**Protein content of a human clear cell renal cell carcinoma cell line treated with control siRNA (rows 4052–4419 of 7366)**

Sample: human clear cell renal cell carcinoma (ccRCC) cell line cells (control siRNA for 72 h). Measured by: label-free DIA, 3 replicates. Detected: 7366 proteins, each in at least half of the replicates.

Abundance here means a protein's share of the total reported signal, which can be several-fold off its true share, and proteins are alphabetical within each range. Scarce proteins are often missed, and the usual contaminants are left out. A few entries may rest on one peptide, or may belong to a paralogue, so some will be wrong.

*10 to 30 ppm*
AAGAB (Alpha- and gamma-adaptin-binding protein p34); ABCB10 (ATP-binding cassette sub-family B member 10, mitochondrial); ABCB8 (Mitochondrial potassium channel ATP-binding subunit); ACAD8 (Isobutyryl-CoA dehydrogenase, mitochondrial); ACP2 (Lysosomal acid phosphatase); ACTR8 (Actin-related protein 8); AIDA (Axin interactor, dorsalization-associated protein); AKAP17A (A-kinase anchor protein 17A); ALG8 (Dolichyl pyrophosphate Glc1Man9GlcNAc2 alpha-1,3-glucosyltransferase); ALG9 (Alpha-1,2-mannosyltransferase ALG9); AMZ2 (Archaemetzincin-2); ANAPC16 (Anaphase-promoting complex subunit 16); ANAPC5 (Anaphase-promoting complex subunit 5); ANKRD2 (Ankyrin repeat domain-containing protein 2).
ANKRD40 (Ankyrin repeat domain-containing protein 40); ANKRD46 (Ankyrin repeat domain-containing protein 46); ANKZF1 (tRNA endonuclease ANKZF1); AP1S2/AP1S1 (AP-1 complex subunit sigma-2); APAF1 (Apoptotic protease-activating factor 1); APOBEC3C (DNA dC->dU-editing enzyme APOBEC-3C); ARHGAP35 (Rho GTPase-activating protein 35); ARL4C (ADP-ribosylation factor-like protein 4C); ASAH1 (Acid ceramidase); ATG16L1 (Autophagy-related protein 16-1); ATG4B (Cysteine protease ATG4B); ATP5IF1 (ATPase inhibitor, mitochondrial); B3GAT3 (Galactosylgalactosylxylosylprotein 3-beta-glucuronosyltransferase 3); B4GAT1 (Beta-1,4-glucuronyltransferase 1).
BACH1 (Transcription regulator protein BACH1); BBLN (Bublin coiled-coil protein); BCL7A/BCL7C/BCL7B (B-cell CLL/lymphoma 7 protein family member A); BET1 (BET1 homolog); BIRC6 (Dual E2 ubiquitin-conjugating enzyme/E3 ubiquitin-protein ligase BIRC6); BLOC1S1 (Biogenesis of lysosome-related organelles complex 1 subunit 1); BLOC1S4 (Biogenesis of lysosome-related organelles complex 1 subunit 4); BLOC1S5 (Biogenesis of lysosome-related organelles complex 1 subunit 5); BOD1L1 (Biorientation of chromosomes in cell division protein 1-like 1); BRD2 (Bromodomain-containing protein 2); BROX (BRO1 domain-containing protein BROX); BTAF1 (TATA-binding protein-associated factor 172); BUD13 (BUD13 homolog); C14orf119 (Uncharacterized protein C14orf119).
C1orf122 (Uncharacterized protein C1orf122); C1orf198 (Uncharacterized protein C1orf198); C5orf22 (UPF0489 protein C5orf22); CANT1 (Soluble calcium-activated nucleotidase 1); CCDC88A (Girdin); CCN2 (CCN family member 2); CCND1 (G1/S-specific cyclin-D1); CCNDBP1 (Cyclin-D1-binding protein 1); CD40 (Tumor necrosis factor receptor superfamily member 5); CDK5RAP3 (CDK5 regulatory subunit-associated protein 3); CDK6 (Cyclin-dependent kinase 6); CEMIP2 (Cell surface hyaluronidase CEMIP2); CENPV (Centromere protein V); CEP41 (Centrosomal protein of 41 kDa).
CHCHD6 (MICOS complex subunit MIC25); CHD8 (Chromodomain-helicase-DNA-binding protein 8); CIAO3 (Cytosolic iron-sulfur assembly component 3); CIR1 (Corepressor interacting with RBPJ 1); CLN5 (Bis(monoacylglycero)phosphate synthase CLN5); COG2 (Conserved oligomeric Golgi complex subunit 2); COG5 (Conserved oligomeric Golgi complex subunit 5); COL4A2 (Collagen alpha-2(IV) chain); COMMD4 (COMM domain-containing protein 4); COX15 (Heme A synthase COX15); CPNE8 (Copine-8); CRAT (Carnitine O-acetyltransferase); CTNNB1 (Catenin beta-1); CUEDC1 (CUE domain-containing protein 1).
CUL5 (Cullin-5); CWF19L1 (CWF19-like protein 1); CYP20A1 (Cytochrome P450 20A1); DAXX (Death domain-associated protein 6); DBT (Lipoamide acyltransferase component of branched-chain alpha-keto acid dehydrogenase complex, mitochondrial); DCAKD (Dephospho-CoA kinase domain-containing protein); DCUN1D3 (DCN1-like protein 3); DDX20 (Probable ATP-dependent RNA helicase DDX20); DDX31 (ATP-dependent DNA helicase DDX31); DDX51 (ATP-dependent RNA helicase DDX51); DEGS1 (Sphingolipid delta(4)-desaturase DES1); DESI1 (Desumoylating isopeptidase 1); DGKE (Diacylglycerol kinase epsilon); DHX8 (ATP-dependent RNA helicase DHX8).
DIAPH3 (Protein diaphanous homolog 3); DIP2B (Disco-interacting protein 2 homolog B); DLGAP4 (Disks large-associated protein 4); DNAJB14 (DnaJ homolog subfamily B member 14); DTX3L (E3 ubiquitin-protein ligase DTX3L); DUSP23 (Dual specificity protein phosphatase 23); E2F4 (Transcription factor E2F4); EEFSEC (Selenocysteine-specific elongation factor); ELL (RNA polymerase II elongation factor ELL); ELMOD2 (ELMO domain-containing protein 2); ELOA (Elongin-A); ELOVL5 (Very long chain fatty acid elongase 5); ENPP4 (Bis(5'-adenosyl)-triphosphatase ENPP4); EOGT (EGF domain-specific O-linked N-acetylglucosamine transferase).
EP300/CREBBP (Histone acetyltransferase p300); ERCC6L (DNA excision repair protein ERCC-6-like); ERGIC2 (Endoplasmic reticulum-Golgi intermediate compartment protein 2); ERLEC1 (Endoplasmic reticulum lectin 1); FADS1 (Acyl-CoA (8-3)-desaturase); FAM83G (Protein FAM83G); FAM8A1 (Protein FAM8A1); FANCI (Fanconi anemia group I protein); FASTKD2 (FAST kinase domain-containing protein 2, mitochondrial); FHL3 (Four and a half LIM domains protein 3); FITM2 (Acyl-coenzyme A diphosphatase FITM2); FLAD1 (FAD synthase); FNBP4 (Formin-binding protein 4); FOSL1 (Fos-related antigen 1).
FOSL2 (Fos-related antigen 2); FOXRED1 (FAD-dependent oxidoreductase domain-containing protein 1); FRG1 (Protein FRG1); FSD1 (Fibronectin type III and SPRY domain-containing protein 1); FTO (Alpha-ketoglutarate-dependent dioxygenase FTO); FTSJ1 (tRNA (cytidine(32)/guanosine(34)-2'-O)-methyltransferase); FXN (Frataxin, mitochondrial); GABPA (GA-binding protein alpha chain); GATC (Glutamyl-tRNA(Gln) amidotransferase subunit C, mitochondrial); GCLC (Glutamate--cysteine ligase catalytic subunit); GGH (Gamma-glutamyl hydrolase); GGPS1 (Geranylgeranyl pyrophosphate synthase); GHDC (GH3 domain-containing protein); GID8 (Glucose-induced degradation protein 8 homolog).
GNPAT (Dihydroxyacetone phosphate acyltransferase); GNPDA2 (Glucosamine-6-phosphate deaminase 2); GOLGA1 (Golgin subfamily A member 1); GPATCH8 (G patch domain-containing protein 8); GPD1L (Glycerol-3-phosphate dehydrogenase 1-like protein); GPR180 (Integral membrane protein GPR180); GRAMD2B (GRAM domain-containing protein 2B); GSKIP (GSK3B-interacting protein); GSTM2 (Glutathione S-transferase Mu 2); GTF2A1 (Transcription initiation factor IIA subunit 1); GTF2E1 (General transcription factor IIE subunit 1); GTF2E2 (Transcription initiation factor IIE subunit beta); GTF3C3 (General transcription factor 3C polypeptide 3); HEATR5B (HEAT repeat-containing protein 5B).
HELZ2 (3'-5' exoribonuclease HELZ2); HSPG2 (Basement membrane-specific heparan sulfate proteoglycan core protein); IFI30 (Gamma-interferon-inducible lysosomal thiol reductase); IFIT5 (Interferon-induced protein with tetratricopeptide repeats 5); IFRD2 (Interferon-related developmental regulator 2); IL1B (Interleukin-1 beta); IL6ST (Interleukin-6 receptor subunit beta); INTS2 (Integrator complex subunit 2); IRAK4 (Interleukin-1 receptor-associated kinase 4); ITSN1 (Intersectin-1); JUNB (Transcription factor JunB); KAT7 (Histone acetyltransferase KAT7); KCNN4 (Intermediate conductance calcium-activated potassium channel protein 4); KDM1A (Lysine-specific histone demethylase 1A).
KDSR (3-ketodihydrosphingosine reductase); KIF14 (Kinesin-like protein KIF14); KIF1C/KIF1B (Kinesin-like protein KIF1C); KIF4A (Chromosome-associated kinesin KIF4A); KIFC1 (Kinesin-like protein KIFC1); L2HGDH (L-2-hydroxyglutarate dehydrogenase, mitochondrial); LENG1 (Leukocyte receptor cluster member 1); LETMD1 (LETM1 domain-containing protein 1); LPCAT1 (Lysophosphatidylcholine acyltransferase 1); LRCH3 (DISP complex protein LRCH3); LTN1 (E3 ubiquitin-protein ligase listerin); LYN (Tyrosine-protein kinase Lyn); MAD2L1 (Mitotic spindle assembly checkpoint protein MAD2A); MAFF (Transcription factor MafF).
MALSU1 (Mitochondrial assembly of ribosomal large subunit protein 1); MAPK8/MAPK9 (Mitogen-activated protein kinase 8); MARK2 (Serine/threonine-protein kinase MARK2); MBD3 (Methyl-CpG-binding domain protein 3); MDC1 (Mediator of DNA damage checkpoint protein 1); ME1 (NADP-dependent malic enzyme); MED1 (Mediator of RNA polymerase II transcription subunit 1); MED14 (Mediator of RNA polymerase II transcription subunit 14); MED18 (Mediator of RNA polymerase II transcription subunit 18); MED25 (Mediator of RNA polymerase II transcription subunit 25); MED30 (Mediator of RNA polymerase II transcription subunit 30); MED4 (Mediator of RNA polymerase II transcription subunit 4); MEF2D (Myocyte-specific enhancer factor 2D); METTL16 (RNA N(6)-adenosine-methyltransferase METTL16).
METTL9 (Protein-L-histidine N-pros-methyltransferase); MGAT1 (Alpha-1,3-mannosyl-glycoprotein 2-beta-N-acetylglucosaminyltransferase); MGST3 (Glutathione S-transferase 3, mitochondrial); MIEF1 (Mitochondrial ribosome and complex I assembly factor AltMIEF1); MIER1 (Mesoderm induction early response protein 1); MINDY3 (Ubiquitin carboxyl-terminal hydrolase MINDY-3); MINPP1 (Multiple inositol polyphosphate phosphatase 1); MIPEP (Mitochondrial intermediate peptidase); MLKL (Mixed lineage kinase domain-like protein); MMGT1 (ER membrane protein complex subunit 5); MRFAP1 (MORF4 family-associated protein 1); MRGPRF (Mas-related G-protein coupled receptor member F); MTMR9 (Myotubularin-related protein 9); MYO9A/MYO9B (Unconventional myosin-IXa).
MZT1 (Mitotic-spindle organizing protein 1); NAA20 (N-alpha-acetyltransferase 20); NAA30 (N-alpha-acetyltransferase 30); NBN (Nibrin); NDUFB7 (NADH dehydrogenase [ubiquinone] 1 beta subcomplex subunit 7); NDUFS6 (NADH dehydrogenase [ubiquinone] iron-sulfur protein 6, mitochondrial); NEDD1 (Protein NEDD1); NELFCD (Negative elongation factor C/D); NR2F6/NR2F2 (Nuclear receptor subfamily 2 group F member 6); NRBF2 (Nuclear receptor-binding factor 2); NRGN (Neurogranin); NT5DC1 (5'-nucleotidase domain-containing protein 1); NUDT4B/NUDT11/NUDT4 (Diphosphoinositol polyphosphate phosphohydrolase NUDT4B); NVL (Nuclear valosin-containing protein-like).
OAS1 (2'-5'-oligoadenylate synthase 1); OCC1 (Overexpressed in colon carcinoma 1 protein); OPHN1 (Oligophrenin-1); ORC5 (Origin recognition complex subunit 5); ORMDL3/ORMDL1 (ORM1-like protein 3); OS9 (Protein OS-9); OSBPL6/OSBPL3 (Oxysterol-binding protein-related protein 6); P2RX4 (P2X purinoceptor 4); PAAF1 (Proteasomal ATPase-associated factor 1); PALLD (Palladin); PARD6B (Partitioning defective 6 homolog beta); PDE1B/PDE1C (Dual specificity calcium/calmodulin-dependent 3',5'-cyclic nucleotide phosphodiesterase 1B); PEX13 (Peroxisomal membrane protein PEX13); PEX5 (Peroxisomal targeting signal 1 receptor).
PHACTR4 (Phosphatase and actin regulator 4); PHF3 (PHD finger protein 3); PHRF1 (PHD and RING finger domain-containing protein 1); PIGG (GPI ethanolamine phosphate transferase 2, catalytic subunit); PKN2 (Serine/threonine-protein kinase N2); PKP3 (Plakophilin-3); PLPP2 (Phospholipid phosphatase 2); POFUT2 (GDP-fucose protein O-fucosyltransferase 2); POGLUT2 (Protein O-glucosyltransferase 2); POLR2G (DNA-directed RNA polymerase II subunit RPB7); POLR2M (DNA-directed RNA polymerase II subunit GRINL1A, isoforms 4/5); POLR3D (DNA-directed RNA polymerase III subunit RPC4); POLR3F (DNA-directed RNA polymerase III subunit RPC6); POP4 (Ribonuclease P protein subunit p29).
PPIL2 (RING-type E3 ubiquitin-protein ligase PPIL2); PPIP5K2 (Inositol hexakisphosphate and diphosphoinositol-pentakisphosphate kinase 2); PPP1R11 (E3 ubiquitin-protein ligase PPP1R11); PPP1R9B (Neurabin-2); PPP6R2 (Serine/threonine-protein phosphatase 6 regulatory subunit 2); PPT2 (Lysosomal thioesterase PPT2); PRKCI (Protein kinase C iota type); PRORP (Mitochondrial ribonuclease P catalytic subunit); PRR11 (Proline-rich protein 11); PSMD10 (26S proteasome non-ATPase regulatory subunit 10); PYCR3 (Pyrroline-5-carboxylate reductase 3); RAB27A (Ras-related protein Rab-27A); RAB43 (Ras-related protein Rab-43); RABEP2 (Rab GTPase-binding effector protein 2).
RAD18 (E3 ubiquitin-protein ligase RAD18); RALGAPA2 (Ral GTPase-activating protein subunit alpha-2); RARS2 (Probable arginine--tRNA ligase, mitochondrial); RBBP5 (Retinoblastoma-binding protein 5); RBM42 (RNA-binding protein 42); RCOR1 (REST corepressor 1); RDH13 (Retinol dehydrogenase 13); REPS1 (RalBP1-associated Eps domain-containing protein 1); RETREG3 (Reticulophagy regulator 3); RFK (Riboflavin kinase); RIDA (2-iminobutanoate/2-iminopropanoate deaminase); RIPK2 (Receptor-interacting serine/threonine-protein kinase 2); RIPOR1 (Rho family-interacting cell polarization regulator 1); RMND1 (Required for meiotic nuclear division protein 1 homolog).
RNF11 (RING finger protein 11); RNF126 (E3 ubiquitin-protein ligase RNF126); RNF149 (E3 ubiquitin-protein ligase RNF149); RNF169 (E3 ubiquitin-protein ligase RNF169); ROCK1 (Rho-associated protein kinase 1); RPRD2 (Regulation of nuclear pre-mRNA domain-containing protein 2); RPS6KA1 (Ribosomal protein S6 kinase alpha-1); RPS6KB1 (Ribosomal protein S6 kinase beta-1); RPTOR (Regulatory-associated protein of mTOR); RRAD (GTP-binding protein RAD); RWDD1 (RWD domain-containing protein 1); SARM1 (NAD(+) hydrolase SARM1); SBNO1 (Protein strawberry notch homolog 1); SCAF11 (Protein SCAF11).
SCML2 (Sex comb on midleg-like protein 2); SCRN2 (Secernin-2); SDSL (Serine dehydratase-like); SELENOF (Selenoprotein F); SFSWAP (Splicing factor, suppressor of white-apricot homolog); SFXN4 (Sideroflexin-4); SH3BP1 (SH3 domain-binding protein 1); SKP2 (S-phase kinase-associated protein 2); SLC1A4 (Neutral amino acid transporter A); SLC25A15 (Mitochondrial ornithine transporter 1); SLC35A2 (UDP-galactose translocator); SLFN5 (Schlafen family member 5); SMAD2 (Mothers against decapentaplegic homolog 2); SMAP1 (Stromal membrane-associated protein 1).
SPAG1 (Sperm-associated antigen 1); SPAST (Spastin); SPATS2 (Spermatogenesis-associated serine-rich protein 2); SPG11 (Spatacsin); SPTY2D1 (Protein SPT2 homolog); STARD13 (StAR-related lipid transfer protein 13); STK11IP (Serine/threonine-protein kinase 11-interacting protein); STK3 (Serine/threonine-protein kinase 3); STK38 (Serine/threonine-protein kinase 38); STX18 (Syntaxin-18); SYNPO (Synaptopodin); SZRD1 (SUZ RNA-binding domain-containing); TACC2 (Transforming acidic coiled-coil-containing protein 2); TAOK3 (Serine/threonine-protein kinase TAO3).
TBC1D4 (TBC1 domain family member 4); TBC1D9B (TBC1 domain family member 9B); TCEAL1 (Transcription elongation factor A protein-like 1); TEAD1/TEAD4 (Transcriptional enhancer factor TEF-1); TELO2 (Telomere length regulation protein TEL2 homolog); TFIP11 (Tuftelin-interacting protein 11); THADA (tRNA (32-2'-O)-methyltransferase regulator THADA); THOC7 (THO complex subunit 7); THUMPD3 (tRNA (guanine(6)-N(2))-methyltransferase THUMP3); TIMM17B (Mitochondrial import inner membrane translocase subunit Tim17-B); TMCC3 (Transmembrane and coiled-coil domain protein 3); TMED8 (Protein TMED8); TMEM209 (Transmembrane protein 209); TMEM223 (Transmembrane protein 223).
TMEM87A (Transmembrane protein 87A); TMEM9B (Transmembrane protein 9B); TMF1 (TATA element modulatory factor); TMT1B (Thiol S-methyltransferase TMT1B); TMX4 (Thioredoxin-related transmembrane protein 4); TOM1L2 (TOM1-like protein 2); TP53BP2 (Apoptosis-stimulating of p53 protein 2); TPBG (Trophoblast glycoprotein); TPRKB (EKC/KEOPS complex subunit TPRKB); TRAPPC13 (Trafficking protein particle complex subunit 13); TRAPPC2L (Trafficking protein particle complex subunit 2-like protein); TRIAP1 (TP53-regulated inhibitor of apoptosis 1); TRIM16 (Tripartite motif-containing protein 16); TRIM27 (Zinc finger protein RFP).
TRIM4 (E3 ubiquitin-protein ligase TRIM4); TRIM56 (E3 ubiquitin-protein ligase TRIM56); TSC22D2/TSC22D1/TSC22D3/… (TSC22 domain family protein 2); TSC22D4 (TSC22 domain family protein 4); TSR3 (18S rRNA aminocarboxypropyltransferase); TST (Thiosulfate sulfurtransferase); TTC21B (Tetratricopeptide repeat protein 21B); TTC38 (Tetratricopeptide repeat protein 38); UBE2D2 (Ubiquitin-conjugating enzyme E2 D2); UBE2J1 (Ubiquitin-conjugating enzyme E2 J1); UCKL1 (Uridine-cytidine kinase-like 1); UHRF1 (E3 ubiquitin-protein ligase UHRF1); UNC93B1 (Protein unc-93 homolog B1); UPF3B (Regulator of nonsense transcripts 3B).
USP24 (Ubiquitin carboxyl-terminal hydrolase 24); USP32 (Ubiquitin carboxyl-terminal hydrolase 32); USP8 (Ubiquitin carboxyl-terminal hydrolase 8); UTP23 (rRNA-processing protein UTP23 homolog); UXT (Protein UXT); VARS2 (Valine--tRNA ligase, mitochondrial); VPS18 (Vacuolar protein sorting-associated protein 18 homolog); VPS37B (Vacuolar protein sorting-associated protein 37B); VPS37C (Vacuolar protein sorting-associated protein 37C); VRK2 (Serine/threonine-protein kinase VRK2); WDR48 (WD repeat-containing protein 48); XPC (DNA repair protein complementing XP-C cells); YPEL5 (Protein yippee-like 5); ZFP91 (E3 ubiquitin-protein ligase ZFP91).
ZFYVE16 (Zinc finger FYVE domain-containing protein 16); ZHX1 (Zinc fingers and homeoboxes protein 1); ZNF592 (Zinc finger protein 592); ZNHIT2 (Zinc finger HIT domain-containing protein 2).